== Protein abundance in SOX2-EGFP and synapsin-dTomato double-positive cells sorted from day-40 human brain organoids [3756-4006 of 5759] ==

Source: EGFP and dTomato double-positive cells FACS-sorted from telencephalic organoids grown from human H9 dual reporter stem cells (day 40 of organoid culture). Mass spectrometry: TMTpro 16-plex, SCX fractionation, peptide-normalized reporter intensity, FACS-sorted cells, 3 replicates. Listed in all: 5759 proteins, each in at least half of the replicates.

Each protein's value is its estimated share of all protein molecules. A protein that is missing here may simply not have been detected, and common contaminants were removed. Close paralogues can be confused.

symbol,share (ppm)
NPC1,43
FAM204A,43
CCDC127,43
KCTD1,43
EPB41L2,43
TRPT1,43
UBE2Q1,43
TTC38,43
EBF3,43
RALGAPB,43
SIRT6,43
RCL1,43
WASF2,43
CRYAA,43
ISCU,43
PCYOX1L,43
CUEDC1,43
NBN,43
DNAJB2,43
SIN3B,43
RIF1,43
PTGR3,43
NPTN,43
ESYT2,42
VTI1B,42
TLK2,42
ATG16L1,42
ORC3,42
KIF4A,42
GTF3C2,42
RMC1,42
GAN,42
IVNS1ABP,42
ZFYVE1,42
ARID4B,42
NDC1,42
CYGB,42
PALS2,42
DGCR8,42
MED1,42
STX5,42
NOL6,42
MACO1,42
PI4K2A,42
TAF12,42
DDX49,42
LMBRD2,42
HSD17B8,42
EHBP1,42
AUP1,42
AACS,42
GCLC,42
RFX1,42
PAK4,42
TMEM115,42
TBRG4,42
TIMM29,42
ITGA2,42
SPARC,42
BORCS6,42
PRDM10,42
CACNA2D1,42
AATF,42
DGKE,42
SCAI,42
EMX2,42
WARS2,42
KDM1B,42
GPN1,41
SLAIN2,41
ROCK1,41
CNOT11,41
MPP2,41
DCUN1D4,41
CHST10,41
FTSJ3,41
COQ3,41
CPPED1,41
MED23,41
TADA1,41
BID,41
ACSS1,41
EI24,41
RELCH,41
MMAA,41
GFOD2,41
ALDH1A1,41
CAMSAP1,41
ELP3,41
MED24,41
SRPK1,41
ARHGAP17,41
RCAN1,41
MLLT1,41
CHN1,41
CLCN6,41
COG5,41
SRBD1,41
COQ6,41
SEPTIN10,41
WDR41,41
ZDHHC17,41
ZFX,41
NACA,41
TAF5,41
L1CAM,41
REPIN1,41
RAI1,41
KRR1,41
MRI1,41
FLNC,40
UHRF2,40
UNG,40
NOL11,40
TAOK2,40
DNAJB12,40
PPDPF,40
BRD8,40
RHOT2,40
BRAP,40
NPTXR,40
SPIN2B,40
MTPAP,40
MAK16,40
FNTB,40
PSMD5,40
PKN1,40
GBF1,40
DNM1,40
MIF4GD,40
DTX3,40
RUSF1,40
DCTD,40
HECTD4,40
APBA2,40
SPR,40
MRPL30,40
ANAPC7,40
ODR4,40
MANEAL,40
REXO4,40
SOAT1,39
PIGU,39
STXBP3,39
MOSPD2,39
ZNF292,39
NOL10,39
TMEM9,39
NAB2,39
ANK2,39
GPATCH11,39
CENPC,39
CRLF3,39
CEPT1,39
WDR13,39
WASF3,39
NCOA2,39
PRPF40B,39
ARPC1B,39
NCOR1,39
BLOC1S1,39
RRAS2,39
VIRMA,39
INTS11,39
GTPBP6,39
VPS50,39
PLOD3,39
CNOT4,39
BRD9,39
DCP1A,39
PRPH,39
AMZ2,39
CHD7,39
ISG15,39
CDK6,39
CLCN3,39
HMGXB4,39
WIPF2,39
CHAF1B,38
AGTPBP1,38
SAP30L,38
DIMT1,38
MMS19,38
CIZ1,38
KIAA0930,38
AKT2,38
RPIA,38
MANBA,38
CFAP36,38
FBXO3,38
DAXX,38
PROSER1,38
METTL13,38
GAK,38
UBR5,38
MND1,38
IPO8,38
DAPK3,38
LRP1,38
LRSAM1,38
THNSL1,38
ZC3H7A,38
ANXA11,38
TRUB1,38
AK6,38
CERS6,38
HTRA2,38
ATRAID,38
TLN2,38
HMCES,38
PRKAB1,38
ZNF800,38
CDC27,38
SNX8,38
GNPDA2,38
CHEK2,38
BRSK1,38
DDX19A,37
RRP12,37
WDR91,37
MED25,37
CCDC43,37
PRRC2B,37
ATXN3,37
DAAM1,37
TAF6L,37
SCG3,37
UIMC1,37
YBEY,37
TUBGCP3,37
SOS1,37
PAK1IP1,37
ACSL1,37
ATAD2B,37
DIP2B,37
GTF2H1,37
RAD17,37
NDC80,37
CSNK1E,37
RPS6KA3,37
TTC19,37
PM20D2,37
INPPL1,37
TAF10,37
PHC1,37
SLC1A4,37
ULK3,37
PLOD1,37
HEATR1,37
RPS6KA1,37
SIRT5,37